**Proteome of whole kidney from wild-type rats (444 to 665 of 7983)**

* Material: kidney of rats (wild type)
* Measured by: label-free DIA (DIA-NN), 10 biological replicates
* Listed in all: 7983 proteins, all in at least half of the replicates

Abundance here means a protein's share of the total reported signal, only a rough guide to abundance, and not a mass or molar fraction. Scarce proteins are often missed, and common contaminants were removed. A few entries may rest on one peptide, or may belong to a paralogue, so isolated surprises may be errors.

| rank | gene | accession | name | abundance (%) | seen in |
| --- | --- | --- | --- | --- | --- |
| 444 | Tuba8 | Q6AY56 | Tubulin alpha-8 chain | 0.036 | 9/10 |
| 445 | Atp5mk | Q9JJW3 | ATP synthase F(0) complex subunit k, mitochondrial | 0.036 | 10/10 |
| 446 | Rps5 | B0BN81 | Small ribosomal subunit protein uS7 | 0.036 | 10/10 |
| 447 | Qdpr | P11348 | Dihydropteridine reductase | 0.036 | 10/10 |
| 448 | Sri | B0BNJ1 | LOC683667 protein | 0.036 | 10/10 |
| 449 | Lgmn | Q9R0J8 | Legumain | 0.036 | 10/10 |
| 450 | Bsg | P26453 | Basigin | 0.036 | 10/10 |
| 451 | Hykk | D3ZUX1 | Hydroxylysine kinase | 0.036 | 10/10 |
| 452 | Ppib | P24368 | Peptidyl-prolyl cis-trans isomerase B | 0.036 | 10/10 |
| 453 | Mpc1 | P63031 | Mitochondrial pyruvate carrier 1 | 0.035 | 10/10 |
| 454 | Agtrap | Q642A2 | Type-1 angiotensin II receptor-associated protein | 0.035 | 10/10 |
| 455 | Got1 | P13221 | Aspartate aminotransferase, cytoplasmic | 0.035 | 10/10 |
| 456 | Enpep | P50123 | Glutamyl aminopeptidase | 0.035 | 10/10 |
| 457 | Sat2 | D3Z9J8 |  | 0.035 | 10/10 |
| 458 | Ambp | Q64240 | Protein AMBP | 0.035 | 10/10 |
| 459 | Acss3 | A0A0G2K047 | Acyl-CoA synthetase short-chain family member 3, mitochondrial | 0.035 | 10/10 |
| 460 | Rps4x | P62703 | Small ribosomal subunit protein eS4 | 0.035 | 10/10 |
| 461 | Gcsh | Q5I0P2 | Glycine cleavage system H protein, mitochondrial | 0.034 | 10/10 |
| 462 | Dpys | Q63150 | Dihydropyrimidinase | 0.034 | 10/10 |
| 463 | Kyat1 | Q08415 | Kynurenine--oxoglutarate transaminase 1 | 0.034 | 10/10 |
| 464 | Col4a2 | F1M6Q3 | Collagen type IV alpha 2 chain | 0.034 | 10/10 |
| 465 | Hsd17b4 | P97852 | Peroxisomal multifunctional enzyme type 2 | 0.034 | 10/10 |
| 466 | Cltrn | Q9ESG3 | Collectrin | 0.034 | 10/10 |
| 467 | Slc3a2 | Q794F9 | Amino acid transporter heavy chain SLC3A2 | 0.034 | 10/10 |
| 468 | Anp32a | A0A0G2K7X0 |  | 0.034 | 10/10 |
| 469 | Rdh16 | P50170 | Retinol dehydrogenase 16 | 0.034 | 10/10 |
| 470 | Cox6a1 | P10818 | Cytochrome c oxidase subunit 6A1, mitochondrial | 0.034 | 10/10 |
| 471 | Srsf6 | G3V6S8 | Serine/arginine-rich splicing factor 6 | 0.034 | 10/10 |
| 472 | Eci3 | A0A0G2K277 | Enoyl-CoA delta isomerase 2 | 0.034 | 10/10 |
| 473 | Ctsl | P07154 | Procathepsin L | 0.033 | 10/10 |
| 474 | Rpl31 | P62902 | Large ribosomal subunit protein eL31 | 0.033 | 10/10 |
| 475 | Cnbp | P62634 | CCHC-type zinc finger nucleic acid binding protein | 0.033 | 10/10 |
| 476 | Gcdh | D3ZT90 | Glutaryl-CoA dehydrogenase, mitochondrial | 0.033 | 10/10 |
| 477 | Ndufb5 | D4A565 | NADH dehydrogenase [ubiquinone] 1 beta subcomplex subunit 5, mitochondrial | 0.033 | 10/10 |
| 478 | Miox | Q9QXN4 | Inositol oxygenase | 0.033 | 10/10 |
| 479 | Rps19 | P17074 | Small ribosomal subunit protein eS19 | 0.033 | 10/10 |
| 480 | Pecr | Q9WVK3 | Peroxisomal trans-2-enoyl-CoA reductase | 0.033 | 10/10 |
| 481 | Sh3bgrl3 | B2RZ27 | SH3 domain-binding glutamic acid-rich-like protein 3 | 0.033 | 10/10 |
| 482 | Psme1 | Q63797 | Proteasome activator complex subunit 1 | 0.033 | 10/10 |
| 483 | Atox1 | Q9WUC4 | Copper transport protein ATOX1 | 0.033 | 10/10 |
| 484 | Ephx1 | P07687 | Epoxide hydrolase 1 | 0.033 | 10/10 |
| 485 | Lin7c | Q792I0 | Protein lin-7 homolog C | 0.033 | 10/10 |
| 486 | Ndufs5 | B5DEL8 | NADH dehydrogenase [ubiquinone] iron-sulfur protein 5 | 0.033 | 10/10 |
| 487 | Glod5 | D3Z9B0 | Glyoxalase domain containing 5 | 0.033 | 10/10 |
| 488 | Capza2 | Q3T1K5 | F-actin-capping protein subunit alpha-2 | 0.032 | 10/10 |
| 489 | Rps10 | P63326 | Small ribosomal subunit protein eS10 | 0.032 | 10/10 |
| 490 | Mfsd4b | Q80T22 | Sodium-dependent glucose transporter 1 | 0.032 | 10/10 |
| 491 | Hnrnpab | Q9QX80 | Heterogeneous nuclear ribonucleoprotein A/B | 0.032 | 10/10 |
| 492 | Bdh2 | D4A1J4 | Dehydrogenase/reductase SDR family member 6 | 0.032 | 10/10 |
| 493 | Cyb5r3 | P20070 | NADH-cytochrome b5 reductase 3 | 0.032 | 10/10 |
| 494 | Pcca | P14882 | Propionyl-CoA carboxylase alpha chain, mitochondrial | 0.032 | 10/10 |
| 495 | Anxa1 | P07150 | Annexin A1 | 0.032 | 10/10 |
| 496 | Lap3 | Q68FS4 | Cytosol aminopeptidase | 0.032 | 10/10 |
| 497 | Acads | P15651 | Short-chain specific acyl-CoA dehydrogenase, mitochondrial | 0.031 | 10/10 |
| 498 | Rbp4 | P04916 | Retinol-binding protein 4 | 0.031 | 10/10 |
| 499 | Mvp | A0A140TAE0 | Major vault protein | 0.031 | 10/10 |
| 500 | Ube2n | Q9EQX9 | Ubiquitin-conjugating enzyme E2 N | 0.031 | 10/10 |
| 501 | Mcee | D4A197 | Methylmalonyl CoA epimerase | 0.031 | 10/10 |
| 502 | Vat1 | Q3MIE4 | Synaptic vesicle membrane protein VAT-1 homolog | 0.031 | 10/10 |
| 503 | Rala | P63322 | Ras-related protein Ral-A | 0.031 | 10/10 |
| 504 | Rpl29 | P25886 | Large ribosomal subunit protein eL29 | 0.031 | 10/10 |
| 505 | Hnrnpk | P61980 | Heterogeneous nuclear ribonucleoprotein K | 0.031 | 10/10 |
| 506 | Rps3 | P62909 | Small ribosomal subunit protein uS3 | 0.031 | 10/10 |
| 507 | Tpmt | Q9Z0T0 | Thiopurine S-methyltransferase | 0.031 | 10/10 |
| 508 | Gtf3c4 | D3ZD80 | General transcription factor IIIC subunit 4 | 0.031 | 10/10 |
| 509 | Lrpap1 | Q99068 | Alpha-2-macroglobulin receptor-associated protein | 0.031 | 10/10 |
| 510 | Csrp1 | P47875 | Cysteine and glycine-rich protein 1 | 0.031 | 10/10 |
| 511 | Snx3 | Q5U211 | Sorting nexin-3 | 0.031 | 10/10 |
| 512 | Dync1h1 | P38650 | Cytoplasmic dynein 1 heavy chain 1 | 0.031 | 10/10 |
| 513 | Timm13 | P62076 | Mitochondrial import inner membrane translocase subunit Tim13 | 0.031 | 10/10 |
| 514 | Ddc | P14173 | Aromatic-L-amino-acid decarboxylase | 0.031 | 10/10 |
| 515 | Srsf2 | Q6PDU1 | Serine/arginine-rich splicing factor 2 | 0.031 | 10/10 |
| 516 | Ugt1a1 | Q64550 | UDP-glucuronosyltransferase 1A1 | 0.031 | 10/10 |
| 517 | Slc12a1 | P55016 | Solute carrier family 12 member 1 | 0.031 | 10/10 |
| 518 | Gstm2 | P08010 | Glutathione S-transferase Mu 2 | 0.031 | 10/10 |
| 519 | Bckdhb | P35738 | 2-oxoisovalerate dehydrogenase subunit beta, mitochondrial | 0.031 | 10/10 |
| 520 | Rpl18 | P12001 | Large ribosomal subunit protein eL18 | 0.031 | 10/10 |
| 521 | Ndufb3 | D4A4P3 |  | 0.031 | 10/10 |
| 522 | Rab8a | P35280 | Ras-related protein Rab-8A | 0.031 | 10/10 |
| 523 | Ptbp1 | Q00438 | Polypyrimidine tract-binding protein 1 | 0.031 | 10/10 |
| 524 | Ncl | P13383 | Nucleolin | 0.03 | 10/10 |
| 525 | Anxa11 | Q5XI77 | Annexin | 0.03 | 10/10 |
| 526 | Acox1 | P07872 | Peroxisomal acyl-coenzyme A oxidase 1 | 0.03 | 10/10 |
| 527 | Ndufa12 | F1LXA0 | NADH dehydrogenase [ubiquinone] 1 alpha subcomplex subunit 12 | 0.03 | 10/10 |
| 528 | Paics | P51583 | Bifunctional phosphoribosylaminoimidazole carboxylase/phosphoribosylaminoimidazole succinocarboxamide synthetase | 0.03 | 10/10 |
| 529 | Rab1A | Q6NYB7 | Ras-related protein Rab-1A | 0.03 | 10/10 |
| 530 | Snx1 | Q99N27 | Sorting nexin-1 | 0.03 | 10/10 |
| 531 | Rpl6 | P21533 | Large ribosomal subunit protein eL6 | 0.03 | 10/10 |
| 532 | Thnsl2 | Q5M7T9 | Threonine synthase-like 2 | 0.03 | 10/10 |
| 533 | Vcl | P85972 | Vinculin | 0.03 | 10/10 |
| 534 | Itgb1 | A0A0G2JSK5 | Integrin beta | 0.03 | 10/10 |
| 535 | Anxa6 | Q6IMZ3 | Annexin | 0.03 | 10/10 |
| 536 | Esd | B0BNE5 | S-formylglutathione hydrolase | 0.029 | 10/10 |
| 537 | Dpep1 | P31430 | Dipeptidase 1 | 0.029 | 10/10 |
| 538 | Ndufb11 | D4A7L4 | NADH dehydrogenase [ubiquinone] 1 beta subcomplex subunit 11, mitochondrial | 0.029 | 10/10 |
| 539 | Asl | P20673 | Argininosuccinate lyase | 0.029 | 10/10 |
| 540 | Apmap | A0A0G2K6G2 | Adipocyte plasma membrane-associated protein | 0.029 | 10/10 |
| 541 | Capzb | Q5XI32 | F-actin-capping protein subunit beta | 0.029 | 10/10 |
| 542 | Folr1 | G3V8M6 | Folate receptor alpha | 0.029 | 10/10 |
| 543 | Acp1 | P41498 | Low molecular weight phosphotyrosine protein phosphatase | 0.029 | 10/10 |
| 544 | Samm50 | Q6AXV4 | Sorting and assembly machinery component 50 homolog | 0.029 | 10/10 |
| 545 | Hgd | G3V6C2 | Homogentisate 1,2-dioxygenase | 0.029 | 10/10 |
| 546 | Xpnpep1 | A0A0G2JV31 | X-prolyl aminopeptidase 1 | 0.029 | 10/10 |
| 547 | Pnp | P85973 | Purine nucleoside phosphorylase | 0.029 | 10/10 |
| 548 | Aprt | P36972 | Adenine phosphoribosyltransferase | 0.029 | 10/10 |
| 549 | Lamp2 | P17046 | Lysosome-associated membrane glycoprotein 2 | 0.029 | 10/10 |
| 550 | Aass | A2VCW9 | Alpha-aminoadipic semialdehyde synthase, mitochondrial | 0.029 | 10/10 |
| 551 | Anxa2 | Q07936 | Annexin A2 | 0.029 | 10/10 |
| 552 | Atp6v1e1 | G3V7L8 | ATPase H+ transporting V1 subunit E1 | 0.029 | 10/10 |
| 553 | Acadsb | P70584 | Short/branched chain specific acyl-CoA dehydrogenase, mitochondrial | 0.029 | 10/10 |
| 554 | Gldc | A0A0G2JUZ5 |  | 0.029 | 10/10 |
| 555 | Eef1b2 | A6IPG1 | Elongation factor 1-beta | 0.029 | 10/10 |
| 556 | Arf2 | P84082 | ADP-ribosylation factor 2 | 0.029 | 10/10 |
| 557 | Actr2 | Q5M7U6 | Actin-related protein 2 | 0.029 | 10/10 |
| 558 | Ndufb4 | F1LPG5 | NADH dehydrogenase [ubiquinone] 1 beta subcomplex subunit 4 | 0.028 | 10/10 |
| 559 | Col4a3 | F1LRJ1 | Collagen type IV alpha 3 chain | 0.028 | 10/10 |
| 560 | S100a10 | P05943 | Protein S100-A10 | 0.028 | 10/10 |
| 561 | Rps13 | P62278 | Small ribosomal subunit protein uS15 | 0.028 | 10/10 |
| 562 | Ube2v2 | Q7M767 | Ubiquitin-conjugating enzyme E2 variant 2 | 0.028 | 10/10 |
| 563 | Ndufv3 | Q6PCU8 | NADH dehydrogenase [ubiquinone] flavoprotein 3, mitochondrial | 0.028 | 10/10 |
| 564 | St13 | P50503 | Hsc70-interacting protein | 0.028 | 10/10 |
| 565 | Cct3 | Q6P502 | T-complex protein 1 subunit gamma | 0.028 | 10/10 |
| 566 | Hacl1 | Q8CHM7 | 2-hydroxyacyl-CoA lyase 1 | 0.028 | 10/10 |
| 567 | Rpl22 | Q6PDV8 | Large ribosomal subunit protein eL22 | 0.028 | 10/10 |
| 568 | Dab2 | O88797 | Disabled homolog 2 | 0.028 | 10/10 |
| 569 | Tagln | P31232 | Transgelin | 0.028 | 10/10 |
| 570 | Tpm1 | P04692 | Tropomyosin alpha-1 chain | 0.028 | 10/10 |
| 571 | Rpl8 | P62919 | Large ribosomal subunit protein uL2 | 0.028 | 10/10 |
| 572 | Rtn3 | Q6RJR6 | Reticulon-3 | 0.028 | 10/10 |
| 573 | Cisd3 | A0A0G2JW34 | CDGSH iron sulfur domain 3 | 0.028 | 10/10 |
| 574 | Rpl28 | P17702 | Large ribosomal subunit protein eL28 | 0.028 | 10/10 |
| 575 | Mtch2 | A0A0G2K459 | Mitochondrial carrier 2 | 0.028 | 10/10 |
| 576 | Ckmt1 | Q5BJT9 | Creatine kinase U-type, mitochondrial | 0.028 | 10/10 |
| 577 | Rps12l1 | D3ZHB3 | 40S ribosomal protein S12 | 0.028 | 10/10 |
| 578 | Ddx5 | Q6AYI1 | Probable ATP-dependent RNA helicase DDX5 | 0.028 | 10/10 |
| 579 | Rps6 | P62755 | Small ribosomal subunit protein eS6 | 0.027 | 10/10 |
| 580 | Ssr4 | Q07984 | Translocon-associated protein subunit delta | 0.027 | 10/10 |
| 581 | Mat2a | P18298 | S-adenosylmethionine synthase isoform type-2 | 0.027 | 10/10 |
| 582 | Hexb | Q6AXR4 | Beta-hexosaminidase subunit beta | 0.027 | 10/10 |
| 583 | Gk | Q63060 | Glycerol kinase | 0.027 | 10/10 |
| 584 | Asrgl1 | Q8VI04 | Isoaspartyl peptidase/L-asparaginase | 0.027 | 10/10 |
| 585 | Cubn | O70244 | Cubilin | 0.027 | 10/10 |
| 586 | Gba3 | G3V8Y1 |  | 0.027 | 10/10 |
| 587 | Rpl9 | P17077 | Large ribosomal subunit protein uL6 | 0.027 | 10/10 |
| 588 | Hspa4 | O88600 | Heat shock 70 kDa protein 4 | 0.027 | 10/10 |
| 589 | Ndufa13 | D3ZE15 | NADH dehydrogenase [ubiquinone] 1 alpha subcomplex subunit 13 | 0.027 | 10/10 |
| 590 | Shmt1 | Q6TXG7 | Serine hydroxymethyltransferase | 0.027 | 10/10 |
| 591 | Dpysl2 | P47942 | Dihydropyrimidinase-related protein 2 | 0.027 | 10/10 |
| 592 | Mep1a | Q64230 | Meprin A subunit alpha | 0.027 | 10/10 |
| 593 | Thoc5 | Q68FX7 | THO complex subunit 5 homolog | 0.027 | 10/10 |
| 594 | Serpinc1 | Q5M7T5 | Antithrombin-III | 0.027 | 10/10 |
| 595 | Apeh | P13676 | Acylamino-acid-releasing enzyme | 0.027 | 10/10 |
| 596 | Flnb | A0A0G2JXT8 | Filamin B | 0.027 | 10/10 |
| 597 | Cct2 | Q5XIM9 | T-complex protein 1 subunit beta | 0.027 | 10/10 |
| 598 | Cep192 | D4A3X0 |  | 0.027 | 10/10 |
| 599 | Txnl1 | Q920J4 | Thioredoxin-like protein 1 | 0.026 | 10/10 |
| 600 | Nsfl1c | O35987 | NSFL1 cofactor p47 | 0.026 | 10/10 |
| 601 | Tubb2a | P85108 | Tubulin beta-2A chain | 0.026 | 10/10 |
| 602 | Bdh1 | P29147 | D-beta-hydroxybutyrate dehydrogenase, mitochondrial | 0.026 | 10/10 |
| 603 | Rpl10 | Q6PDV7 | Large ribosomal subunit protein uL16 | 0.026 | 10/10 |
| 604 | Lmna | P48679 | Prelamin-A/C | 0.026 | 10/10 |
| 605 | Plpbp | D3ZCA0 | Pyridoxal phosphate homeostasis protein | 0.026 | 10/10 |
| 606 | Adk | Q64640 | Adenosine kinase | 0.026 | 10/10 |
| 607 | Rpl14 | Q63507 | Large ribosomal subunit protein eL14 | 0.026 | 10/10 |
| 608 | Hnmt | Q01984 | Histamine N-methyltransferase | 0.026 | 10/10 |
| 609 | Ddost | Q641Y0 | Dolichyl-diphosphooligosaccharide--protein glycosyltransferase 48 kDa subunit | 0.026 | 10/10 |
| 610 | Hexa | Q641X3 | Beta-hexosaminidase subunit alpha | 0.026 | 10/10 |
| 611 | Shmt2 | Q5U3Z7 | Serine hydroxymethyltransferase | 0.026 | 10/10 |
| 612 | Adh1 | P06757 | Alcohol dehydrogenase 1 | 0.026 | 10/10 |
| 613 | Ctnnd1 | D3ZZZ9 | Catenin delta 1 | 0.026 | 10/10 |
| 614 | Hsd11b1 | P16232 | 11-beta-hydroxysteroid dehydrogenase 1 | 0.026 | 10/10 |
| 615 | Acaa1b | P07871 | 3-ketoacyl-CoA thiolase B, peroxisomal | 0.026 | 10/10 |
| 616 | Ndufb9 | B2RYW3 | NADH dehydrogenase [ubiquinone] 1 beta subcomplex subunit 9 | 0.026 | 10/10 |
| 617 | Slc25a1 | P32089 | Tricarboxylate transport protein, mitochondrial | 0.026 | 10/10 |
| 618 | Rps9 | P29314 | Small ribosomal subunit protein uS4 | 0.026 | 10/10 |
| 619 | Lgals1 | P11762 | Galectin-1 | 0.026 | 10/10 |
| 620 | Idh3g | Q5XIJ3 | Isocitrate dehydrogenase [NAD] subunit, mitochondrial | 0.026 | 10/10 |
| 621 | Slc37a4 | A0A0G2JTY3 | Solute carrier family 37 member 4 | 0.026 | 10/10 |
| 622 | Acsl1 | P18163 | Long-chain-fatty-acid--CoA ligase 1 | 0.026 | 10/10 |
| 623 | Rps23 | P62268 | Small ribosomal subunit protein uS12 | 0.026 | 10/10 |
| 624 | Dock7 | A0A0G2K3H2 | Dedicator of cytokinesis 7 | 0.026 | 10/10 |
| 625 | Rab14 | P61107 | Ras-related protein Rab-14 | 0.026 | 10/10 |
| 626 | Ckb | P07335 | Creatine kinase B-type | 0.025 | 10/10 |
| 627 | Cpt1a | P32198 | Carnitine O-palmitoyltransferase 1, liver isoform | 0.025 | 10/10 |
| 628 | Tmem102 | F1M0L2 | Transmembrane protein 102 | 0.025 | 10/10 |
| 629 | Ak1 | P39069 | Adenylate kinase isoenzyme 1 | 0.025 | 10/10 |
| 630 | Nutf2 | P61972 | Nuclear transport factor 2 | 0.025 | 10/10 |
| 631 | Rps14 | P13471 | Small ribosomal subunit protein uS11 | 0.025 | 10/10 |
| 632 | Oplah | P97608 | 5-oxoprolinase | 0.025 | 10/10 |
| 633 | Acot2 | O55171 | Acyl-coenzyme A thioesterase 2, mitochondrial | 0.025 | 10/10 |
| 634 | Atp6v1c1 | Q5FVI6 | V-type proton ATPase subunit C 1 | 0.025 | 10/10 |
| 635 | Naxe | B0BNM1 | NAD(P)H-hydrate epimerase | 0.025 | 10/10 |
| 636 | Bckdha | P11960 | 2-oxoisovalerate dehydrogenase subunit alpha, mitochondrial | 0.025 | 10/10 |
| 637 | Psma4 | P21670 | Proteasome subunit alpha type-4 | 0.025 | 10/10 |
| 638 | Ssr1 | Q7TPJ0 | Translocon-associated protein subunit alpha | 0.025 | 10/10 |
| 639 | Eif4a2 | Q5RKI1 | Eukaryotic initiation factor 4A-II | 0.025 | 10/10 |
| 640 | Decr2 | Q9Z2M4 | Peroxisomal 2,4-dienoyl-CoA reductase [(3E)-enoyl-CoA-producing] | 0.025 | 10/10 |
| 641 | Rps11 | P62282 | Small ribosomal subunit protein uS17 | 0.025 | 10/10 |
| 642 | Canx | P35565 | Calnexin | 0.025 | 10/10 |
| 643 | Pdhx | A0A0G2JZH8 | Dihydrolipoamide acetyltransferase component of pyruvate dehydrogenase complex | 0.025 | 10/10 |
| 644 | Pgd | P85968 | 6-phosphogluconate dehydrogenase, decarboxylating | 0.025 | 10/10 |
| 645 | Pm20d1 | F1M0Q9 | N-fatty-acyl-amino acid synthase/hydrolase PM20D1 | 0.025 | 10/10 |
| 646 | Tinag | A0A0G2K0L8 |  | 0.025 | 10/10 |
| 647 | Acsm3 | Q6SKG1 | Acyl-coenzyme A synthetase ACSM3, mitochondrial | 0.025 | 10/10 |
| 648 | Ptgr2 | Q5BK81 | Prostaglandin reductase 2 | 0.025 | 10/10 |
| 649 | Dstn | Q7M0E3 | Destrin | 0.025 | 10/10 |
| 650 | Ndufa10 | Q561S0 | NADH dehydrogenase [ubiquinone] 1 alpha subcomplex subunit 10, mitochondrial | 0.024 | 10/10 |
| 651 | Rab1b | P10536 | Ras-related protein Rab-1B | 0.024 | 10/10 |
| 652 | Rpl30 | P62890 | Large ribosomal subunit protein eL30 | 0.024 | 10/10 |
| 653 | Igg-2a | P20760 | Ig gamma-2A chain C region | 0.024 | 10/10 |
| 654 | Atp2a2 | P11507 | Sarcoplasmic/endoplasmic reticulum calcium ATPase 2 | 0.024 | 10/10 |
| 655 | Arf3/Arf1 | P61206 | ADP-ribosylation factor 3 | 0.024 | 10/10 |
| 656 | Tns1 | F1LN42 | Tensin 1 | 0.024 | 10/10 |
| 657 | Actr3 | Q4V7C7 | Actin-related protein 3 | 0.024 | 10/10 |
| 658 | Nqo2 | Q6AY80 | Ribosyldihydronicotinamide dehydrogenase [quinone] | 0.024 | 10/10 |
| 659 | Vdac3 | Q9R1Z0 | Non-selective voltage-gated ion channel VDAC3 | 0.024 | 10/10 |
| 660 | Plxnb2 | D3ZQ57 | Plexin B2 | 0.024 | 10/10 |
| 661 | Gc | Q68FY4 |  | 0.024 | 10/10 |
| 662 | Tubb3 | Q4QRB4 | Tubulin beta-3 chain | 0.024 | 10/10 |
| 663 | Rab5a | M0RC99 | Ras-related protein Rab-5A | 0.024 | 10/10 |
| 664 | Rps15 | P62845 | Small ribosomal subunit protein uS19 | 0.024 | 10/10 |
| 665 | Banf1 | Q9R1T1 | Barrier-to-autointegration factor | 0.024 | 10/10 |